Col4a1 Collagen alpha-1(IV) chain in Drosophila melanogaster

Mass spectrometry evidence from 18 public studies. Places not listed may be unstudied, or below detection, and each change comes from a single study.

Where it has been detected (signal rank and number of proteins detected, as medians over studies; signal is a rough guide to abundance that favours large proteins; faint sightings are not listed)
female reproductive tract	rank 140 of 1700 (1 study)
male accessory gland	rank 150 of 1500 (1 study)
S2 cells	rank 200 of 1400 (1 study)
midgut	rank 320 of 1900 (2 studies, 270 to 360)
trachea	rank 190 of 700 (1 study)
testis	rank 580 of 5700 (1 study)
head	rank 580 of 5300 (3 studies, 550 to 1200)
S2 cells (Drosophila melanogaster with Cricket paralysis virus)	rank 310 of 1400 (1 study)
whole body	rank 740 of 4900 (2 studies, 720 to 760)
larva	rank 1200 of 5100 (2 studies, 240 to 2100)
flight muscle	rank 920 of 2200 (1 study)
prepupa	rank 3200 of 6900 (1 study)

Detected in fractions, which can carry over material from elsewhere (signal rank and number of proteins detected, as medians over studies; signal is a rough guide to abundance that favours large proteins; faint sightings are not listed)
L2-4 cells, soluble nuclear extract	rank 860 of 3800 (1 study)
L2-4 cells, chromatin	rank 890 of 3400 (1 study)

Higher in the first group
POLγ exonuclease-deficient mtDNA mutator vs tamas wild-type control [whole third instar Drosophila melanogaster larvae]: 2-fold (n=4)
Lsp2 knockdown vs control [Drosophila melanogaster prepupae]: 2.1-fold (n=6)
germ-free vs conventionally reared [whole Drosophila melanogaster flies]: 2.3-fold (n=3)
RpS3 heterozygous mutant vs wild type [wing imaginal discs of third-instar larvae of Drosophila melanogaster]: 1.6-fold (n=3)

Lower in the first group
P. entomophila infection (6 h) vs uninfected [dissected guts of adult male Drosophila melanogaster]: 2.8-fold (n=5)
P. entomophila infection (16 h) vs uninfected [dissected guts of adult male Drosophila melanogaster]: 5.1-fold (n=5)
P. entomophila infection (16 h) vs uninfected [dissected guts of adult female Drosophila melanogaster]: 14-fold (n=5)
heterozygous dilp1 mutation vs mtDNA mutator alone [whole third instar Drosophila melanogaster larvae]: 2.4-fold (n=4)

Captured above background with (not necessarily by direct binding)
Golgi Mgat2-TurboID vs cytosolic V5-TurboID labeling [NeutrAvidin pull-downs of biotinylated proteins from fat body of Drosophila melanogaster larvae 6 h after wing imaginal disc ablation]: 4.1-fold (n=3)
ER BirA*G3-ER vs cytosolic V5-TurboID labeling [NeutrAvidin pull-downs of biotinylated proteins from fat body of Drosophila melanogaster larvae 6 h after wing imaginal disc ablation]: 18-fold (n=3)
Golgi Mgat2-TurboID vs lacZ without TurboID [NeutrAvidin pull-downs of biotinylated proteins from fat body of Drosophila melanogaster larvae 6 h after wing imaginal disc ablation]: 2.5-fold (n=3)
Golgi Mgat2-TurboID vs cytosolic V5-TurboID labeling [NeutrAvidin pull-downs of biotinylated proteins from fat body of Drosophila melanogaster larvae 0 h after wing imaginal disc ablation]: 13-fold (n=3)
ER BirA*G3-ER vs cytosolic V5-TurboID labeling [NeutrAvidin pull-downs of biotinylated proteins from fat body of Drosophila melanogaster larvae 0 h after wing imaginal disc ablation]: 27-fold (n=3)
ER BirA*G3-ER vs lacZ control without TurboID [biotinylated proteins pulled down from larval hemolymph of Drosophila melanogaster expressing a biotin ligase in the fat body]: quantified only in ER BirA*G3 (n=3)
Golgi Mgat2-TurboID vs lacZ control without TurboID [biotinylated proteins pulled down from larval hemolymph of Drosophila melanogaster expressing a biotin ligase in the fat body]: quantified only in Golgi Mgat2-TurboID (n=3)
Golgi Mgat2-TurboID vs cytosolic V5-TurboID [biotinylated proteins pulled down from larval hemolymph of Drosophila melanogaster expressing a biotin ligase in the fat body]: quantified only in Golgi Mgat2-TurboID (n=3)
dSTING-MiniTurbo pull-down vs EGFP control [streptavidin pull-downs of biotinylated proteins from Drosophila S2 cells]: 2.2-fold (n=6)